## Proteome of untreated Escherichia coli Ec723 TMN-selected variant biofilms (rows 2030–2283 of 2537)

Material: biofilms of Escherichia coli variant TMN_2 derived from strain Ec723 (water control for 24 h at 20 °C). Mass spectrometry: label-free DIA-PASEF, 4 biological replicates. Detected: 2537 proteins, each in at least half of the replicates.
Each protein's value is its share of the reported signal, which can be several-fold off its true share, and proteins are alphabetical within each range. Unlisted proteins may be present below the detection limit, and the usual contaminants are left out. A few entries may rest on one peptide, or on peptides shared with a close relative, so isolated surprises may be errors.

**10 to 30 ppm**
abgB (p-aminobenzoyl-glutamate hydrolase subunit B) [P76052]
aer (Aerotaxis receptor) [P50466]
alkB (Alpha-ketoglutarate-dependent dioxygenase AlkB) [P05050]
amiB (N-acetylmuramoyl-L-alanine amidase AmiB) [P26365]
amtB (Ammonium transporter AmtB) [P69681]
apbE (FAD:protein FMN transferase) [P0AB85]
argA (Amino-acid acetyltransferase) [P0A6C5]
argI (Ornithine carbamoyltransferase subunit I) [P04391]
aroP (Aromatic amino acid transport protein AroP) [P15993]
arsC (Arsenate reductase) [P0AB96]
ascG (HTH-type transcriptional regulator AscG) [P24242]
barA (Signal transduction histidine-protein kinase BarA) [P0AEC5]
basR (Transcriptional regulatory protein BasR) [P30843]
bcr (Bicyclomycin resistance protein) [P28246]
betB (Betaine aldehyde dehydrogenase) [P17445]
betI (HTH-type transcriptional regulator BetI) [P17446]
bioF (8-amino-7-oxononanoate synthase) [P12998]
caiD (Carnitinyl-CoA dehydratase) [P31551]
ccmH (Cytochrome c-type biogenesis protein CcmH) [P0ABM9]
chbC (PTS system N,N'-diacetylchitobiose-specific EIIC component) [P17334]
chbG (Chitooligosaccharide deacetylase ChbG) [P37794]
citT (Citrate/succinate antiporter) [P0AE74]
clsC (Cardiolipin synthase C) [P75919]
cobT (Nicotinate-nucleotide--dimethylbenzimidazole phosphoribosyltransferase) [P36562]
cohE (Prophage repressor CohE) [P75974]
creA (Protein CreA) [P0AE91]
creB (Transcriptional regulatory protein CreB) [P08368]
csiE (Stationary phase-inducible protein CsiE) [P54901]
csrD (RNase E specificity factor CsrD) [P13518]
cusS (Sensor histidine kinase CusS) [P77485]
cvrA (K(+)/H(+) antiporter NhaP2) [P76007]
cyaA (Adenylate cyclase) [P00936]
cysC (Adenylyl-sulfate kinase) [P0A6J1]
dcuS (Sensor histidine kinase DcuS) [P0AEC8]
dgcE (Probable diguanylate cyclase DgcE) [P38097]
dgcP (Diguanylate cyclase DgcP) [P76245]
dinD (DNA damage-inducible protein D) [P23840]
dinI (DNA damage-inducible protein I) [P0ABR1]
dmlR (HTH-type transcriptional regulator DmlR) [P76250]
dmsD (Tat proofreading chaperone DmsD) [P69853]
dnaT (Replication restart protein DnaT) [P0A8J2]
elyC (Envelope biogenesis factor ElyC) [P0AB01]
emrB (Multidrug export protein EmrB) [P0AEJ0]
etk (Tyrosine-protein kinase etk) [P38134]
fdnG (Formate dehydrogenase, nitrate-inducible, major subunit) [P24183]
fdoI (Formate dehydrogenase, cytochrome b556(fdo) subunit) [P0AEL0]
fecB (Fe(3+) dicitrate-binding periplasmic protein FecB) [P15028]
feoA (Fe(2+) transport protein A) [P0AEL3]
fepC (Ferric enterobactin transport ATP-binding protein FepC) [P23878]
fes (Iron(III) enterobactin esterase) [P13039]
fetB (Probable iron export permease protein FetB) [P77307]
fhuE (Hydroxamate siderophore receptor FhuE) [P16869]
flgB (Flagellar basal body rod protein FlgB) [P0ABW9]
flhA (Flagellar biosynthesis protein FlhA) [P76298]
flxA (Protein FlxA) [P77609]
fryB (PTS system fructose-like EIIB component 1) [P69808]
ftsB (Cell division protein FtsB) [P0A6S5]
ftsQ (Cell division protein FtsQ) [P06136]
fucR (L-fucose operon activator) [P0ACK8]
fucU (L-fucose mutarotase) [P0AEN8]
garK (Glycerate 2-kinase) [P23524]
gcvH (Glycine cleavage system H protein) [P0A6T9]
gcvR (Glycine cleavage system transcriptional repressor) [P0A9I3]
gfcD (Uncharacterized lipoprotein GfcD) [P75882]
glcA (Glycolate permease GlcA) [Q46839]
glcF (Glycolate oxidase iron-sulfur subunit) [P52074]
glpE (Thiosulfate sulfurtransferase GlpE) [P0A6V5]
glpF (Glycerol uptake facilitator protein) [P0AER0]
glrK (Sensor histidine kinase GlrK) [P52101]
glxR (2-hydroxy-3-oxopropionate reductase) [P77161]
gph (Phosphoglycolate phosphatase) [P32662]
grxA (Glutaredoxin 1) [P68688]
gsiA (Glutathione import ATP-binding protein GsiA) [P75796]
hisM (Histidine/lysine/arginine/ornithine transport system permease protein HisM) [P0AEU3]
holB (DNA polymerase III subunit delta') [P28631]
hrpB (ATP-dependent RNA helicase HrpB) [P37024]
hxpA (Hexitol phosphatase A) [P77625]
hyaE (Hydrogenase-1 operon protein HyaE) [P19931]
hycD (Formate hydrogenlyase subunit 4) [P16430]
hycF (Formate hydrogenlyase subunit 6) [P16432]
hyi (Hydroxypyruvate isomerase) [P30147]
ibpB (Small heat shock protein IbpB) [P0C058]
idi (Isopentenyl-diphosphate Delta-isomerase) [Q46822]
intB (Putative protein IntB) [P39347]
kduI (4-deoxy-L-threo-5-hexosulose-uronate ketol-isomerase) [Q46938]
kefG (Glutathione-regulated potassium-efflux system ancillary protein KefG) [P0A756]
lhr (Lhr helicase/uracil glycosylase) [P30015]
lpxB (Lipid-A-disaccharide synthase) [P10441]
lpxK (Tetraacyldisaccharide 4'-kinase) [P27300]
lpxL (Lipid A biosynthesis lauroyltransferase) [P0ACV0]
ltnD (L-threonate dehydrogenase) [Q46888]
lysC (Lysine-sensitive aspartokinase 3) [P08660]
lysP (Lysine-specific permease LysP) [P25737]
macA (Macrolide export protein MacA) [P75830]
malT (HTH-type transcriptional regulator MalT) [P06993]
mazE (Antitoxin MazE) [P0AE72]
mdlB (Multidrug resistance-like ATP-binding protein MdlB) [P0AAG5]
mdtM (Multidrug resistance protein MdtM) [P39386]
menA (1,4-dihydroxy-2-naphthoate octaprenyltransferase) [P32166]
menE (2-succinylbenzoate--CoA ligase) [P37353]
mepK (Peptidoglycan L,D-endopeptidase MepK) [P0AB06]
metI (D-methionine transport system permease protein MetI) [P31547]
mgtA (Magnesium-transporting ATPase, P-type 1) [P0ABB8]
mliC (Membrane-bound lysozyme inhibitor of C-type lysozyme) [P28224]
mngR (Mannosyl-D-glycerate transport/metabolism system repressor MngR) [P13669]
mntH (Divalent metal cation transporter MntH) [P0A769]
mqo (Malate:quinone oxidoreductase) [P33940]
mscM (Miniconductance mechanosensitive channel MscM) [P39285]
mtgA (Biosynthetic peptidoglycan transglycosylase) [P46022]
mutH (DNA mismatch repair protein MutH) [P06722]
nadA (Quinolinate synthase) [P11458]
nemR (HTH-type transcriptional repressor NemR) [P67430]
nfo (Endonuclease 4) [P0A6C1]
nfrB (Bacteriophage adsorption protein B) [P0AFA5]
nhaA (Na(+)/H(+) antiporter NhaA) [P13738]
nhaB (Na(+)/H(+) antiporter NhaB) [P0AFA7]
norV (Anaerobic nitric oxide reductase flavorubredoxin) [Q46877]
nrdF (Ribonucleoside-diphosphate reductase 2 subunit beta) [P37146]
nrfA (Cytochrome c-552) [P0ABK9]
nudL (Uncharacterized Nudix hydrolase NudL) [P43337]
oppC (Oligopeptide transport system permease protein OppC) [P0AFH6]
paaG (1,2-epoxyphenylacetyl-CoA isomerase) [P77467]
paaH (3-hydroxyadipyl-CoA dehydrogenase) [P76083]
paaJ (3-oxoadipyl-CoA/3-oxo-5,6-dehydrosuberyl-CoA thiolase) [P0C7L2]
paaK (Phenylacetate-coenzyme A ligase) [P76085]
pabA (Aminodeoxychorismate synthase component 2) [P00903]
paoC (Aldehyde oxidoreductase molybdenum-binding subunit PaoC) [P77489]
pdeC (Probable cyclic di-GMP phosphodiesterase PdeC) [P32701]
pdxA (4-hydroxythreonine-4-phosphate dehydrogenase) [P19624]
pgrR (HTH-type transcriptional regulator PgrR) [P77333]
pgsA (CDP-diacylglycerol--glycerol-3-phosphate 3-phosphatidyltransferase) [P0ABF8]
pheP (Phenylalanine-specific permease) [P24207]
phoA (Alkaline phosphatase) [P00634]
phoR (Phosphate regulon sensor protein PhoR) [P08400]
pldB (Lysophospholipase L2) [P07000]
plsX (Phosphate acyltransferase) [P27247]
plsY (Probable glycerol-3-phosphate acyltransferase) [P60782]
pmrD (Signal transduction protein PmrD) [P37590]
potH (Putrescine transport system permease protein PotH) [P31135]
pstC (Phosphate transport system permease protein PstC) [P0AGH8]
punR (HTH-type transcriptional regulator PunR) [P0ACR2]
puuA (Gamma-glutamylputrescine synthetase PuuA) [P78061]
puuC (NADP/NAD-dependent aldehyde dehydrogenase PuuC) [P23883]
qseB (Transcriptional regulatory protein QseB) [P52076]
rclR (RCS-specific HTH-type transcriptional activator RclR) [P77379]
rcnR (Transcriptional repressor RcnR) [P64530]
recF (DNA replication and repair protein RecF) [P0A7H0]
recG (ATP-dependent DNA helicase RecG) [P24230]
recJ (Single-stranded-DNA-specific exonuclease RecJ) [P21893]
relB (Antitoxin RelB) [P0C079]
rfaH (Transcription antitermination protein RfaH) [P0AFW0]
rlhA (23S rRNA 5-hydroxycytidine C2501 synthase) [P76104]
rmuC (DNA recombination protein RmuC) [P0AG71]
rnhA (Ribonuclease HI) [P0A7Y4]
rnt (Ribonuclease T) [P30014]
rspR (HTH-type transcriptional repressor RspR) [P0ACM2]
rstB (Sensor protein RstB) [P18392]
rsxA (Ion-translocating oxidoreductase complex subunit A) [P0A766]
rsxC (Ion-translocating oxidoreductase complex subunit C) [P77611]
rtcB (RNA-splicing ligase RtcB) [P46850]
rutR (HTH-type transcriptional regulator RutR) [P0ACU2]
ruvC (Crossover junction endodeoxyribonuclease RuvC) [P0A814]
sad (Succinate semialdehyde dehydrogenase [NAD(P)+] Sad) [P76149]
sapC (Putrescine export system permease protein SapC) [P0AGH5]
sbcC (Nuclease SbcCD subunit C) [P13458]
sbcD (Nuclease SbcCD subunit D) [P0AG76]
srkA (Stress response kinase A) [P0C0K3]
srlD (Sorbitol-6-phosphate 2-dehydrogenase) [P05707]
sufD (Iron-sulfur cluster assembly protein SufD) [P77689]
tauA (Taurine-binding periplasmic protein) [Q47537]
tdcG (L-serine dehydratase TdcG) [P42630]
thiQ (Thiamine import ATP-binding protein ThiQ) [P31548]
thpR (RNA 2',3'-cyclic phosphodiesterase) [P37025]
thrB (Homoserine kinase) [P00547]
treF (Cytoplasmic trehalase) [P62601]
treR (HTH-type transcriptional regulator TreR) [P36673]
trhO (tRNA uridine(34) hydroxylase) [P24188]
tsaE (tRNA threonylcarbamoyladenosine biosynthesis protein TsaE) [P0AF67]
ttdR (HTH-type transcriptional activator TtdR) [P45463]
tusB (Protein TusB) [P45530]
ubiX (Flavin prenyltransferase UbiX) [P0AG03]
ugd (UDP-glucose 6-dehydrogenase) [P76373]
uhpT (Hexose-6-phosphate:phosphate antiporter) [P0AGC0]
ulaG (Probable L-ascorbate-6-phosphate lactonase UlaG) [P39300]
ulaR (HTH-type transcriptional regulator UlaR) [P0A9W0]
xseA (Exodeoxyribonuclease 7 large subunit) [P04994]
xylA (Xylose isomerase) [P00944]
xylR (Xylose operon regulatory protein) [P0ACI3]
yahJ (Uncharacterized protein YahJ) [P77554]
ybaT (Inner membrane transport protein YbaT) [P77400]
ybbP (Uncharacterized ABC transporter permease YbbP) [P77504]
ybhL (Inner membrane protein YbhL) [P0AAC4]
ybiA (N-glycosidase YbiA) [P30176]
ybiO (Moderate conductance mechanosensitive channel YbiO) [P75783]
ybjN (Uncharacterized protein YbjN) [P0AAY6]
ybjT (Putative NAD(P)-binding protein YbjT) [P75822]
ycaK (Uncharacterized NAD(P)H oxidoreductase YcaK) [P43340]
ycaM (Inner membrane transporter YcaM) [P75835]
ycaQ (Interstrand DNA cross-link repair glycosylase) [P75843]
yccF (Inner membrane protein YccF) [P0AB12]
ycfJ (Uncharacterized protein YcfJ) [P0AB35]
ycgR (Flagellar brake protein YcgR) [P76010]
ycgV (Probable autotransporter YcgV) [P76017]
ychA (UPF0162 protein YchA) [P0AGM5]
yciW (Uncharacterized protein YciW) [P76035]
ydcV (Inner membrane ABC transporter permease protein YdcV) [P0AFR9]
ydjE (Inner membrane metabolite transport protein YdjE) [P38055]
ydjJ (Uncharacterized zinc-type alcohol dehydrogenase-like protein YdjJ) [P77280]
yebQ (Uncharacterized transporter YebQ) [P76269]
yecA (Uncharacterized protein YecA) [P0AD05]
yecR (Uncharacterized protein YecR) [P76308]
yeeA (Inner membrane protein YeeA) [P33011]
yegR (Uncharacterized protein YegR) [P76406]
yehX (Glycine betaine uptake system ATP-binding protein YehX) [P33360]
yeiS (Uncharacterized protein YeiS) [P64536]
yeiW (UPF0153 protein YeiW) [P0AFT8]
yejL (UPF0352 protein YejL) [P0AD24]
yfdC (Inner membrane protein YfdC) [P37327]
yfhL (Ferredoxin YfhL) [P52102]
yfiL (Uncharacterized protein YfiL) [P11289]
yfjW (Uncharacterized protein YfjW) [P52138]
ygaP (Thiosulfate sulfurtransferase YgaP) [P55734]
ygaZ (Inner membrane protein YgaZ) [P76630]
ygbI (Uncharacterized HTH-type transcriptional regulator YgbI) [P52598]
ygfM (Uncharacterized protein YgfM) [P64557]
yghB (Inner membrane protein YghB) [P0AA60]
yhbP (UPF0306 protein YhbP) [P67762]
yhfK (Uncharacterized protein YhfK) [P45537]
yhfZ (Uncharacterized protein YhfZ) [P45552]
yhjD (Inner membrane protein YhjD) [P37642]
yiaJ (DNA-binding transcriptional repressor YiaJ) [P37671]
yiaU (Uncharacterized HTH-type transcriptional regulator YiaU) [P37682]
yibQ (Uncharacterized protein YibQ) [P37691]
yicH (AsmA family protein YicH) [P31433]
yieK (Uncharacterized protein YieK) [P31470]
yigA (Uncharacterized protein YigA) [P23305]
yjcO (Sel1-repeat-containing protein YjcO) [P0AF56]
yjhH (Probable 2-dehydro-3-deoxy-D-pentonate aldolase YjhH) [P39359]
yjhI (Uncharacterized HTH-type transcriptional regulator YjhI) [P39360]
ykgA (Putative HTH-type transcriptional regulator YkgA) [P77601]
ykgM (Large ribosomal subunit protein bL31B) [P0A7N1]
yneJ (Uncharacterized HTH-type transcriptional regulator YneJ) [P77309]
ynfE (Putative dimethyl sulfoxide reductase chain YnfE) [P77374]
ynfL (Uncharacterized HTH-type transcriptional regulator YnfL) [P77559]
yoaE (UPF0053 inner membrane protein YoaE) [P0AEC0]
yqaB (Fructose-1-phosphate phosphatase YqaB) [P77475]
yqeG (Inner membrane transport protein YqeG) [P63340]
yqhC (HTH-type transcriptional regulator YqhC) [Q46855]
yqjE (Inner membrane protein YqjE) [P64585]
ytfE (Iron-sulfur cluster repair protein YtfE) [P69506]
ytfR (Galactofuranose transporter ATP-binding protein YtfR) [Q6BEX0]
zapB (Cell division protein ZapB) [P0AF36]

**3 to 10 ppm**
gatR (Putative galactitol utilization operon repressor) [P36930]
yraR (Putative NAD(P)-binding protein YraR) [P45469]